# Akkermansia muciniphila GTPase Obg (obg)

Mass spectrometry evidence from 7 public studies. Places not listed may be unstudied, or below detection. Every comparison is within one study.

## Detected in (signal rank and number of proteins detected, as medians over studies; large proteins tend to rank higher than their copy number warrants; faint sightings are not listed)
  cultured cells [#360 of 1300 (5 studies, 280 to 440)]
  feces (Mus musculus with Bacteroides caecimuris with Akkermansia muciniphila) [#2400 of 3900 (1 study)]

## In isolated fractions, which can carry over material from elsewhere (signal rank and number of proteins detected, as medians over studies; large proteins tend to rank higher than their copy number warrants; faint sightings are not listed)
  cultured cells, extracellular vesicles [#150 of 1200 (1 study)]

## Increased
  added Akkermansia muciniphila vs Bacteroides caecimuris alone, in control mice [feces of gnotobiotic mice colonized with Bacteroides caecimuris]: quantified only in wild type, +Akkermansia (n=6)
  added Akkermansia muciniphila vs Bacteroides caecimuris alone, in Hsp60-deleted mice [feces of gnotobiotic mice colonized with Bacteroides caecimuris]: quantified only in Hsp60 deletion, +Akkermansia (n=6)

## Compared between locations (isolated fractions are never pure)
  extracellular vesicles vs EV-free supernatant [secreted fractions of Akkermansia muciniphila culture medium]: 5.3× higher (n=3)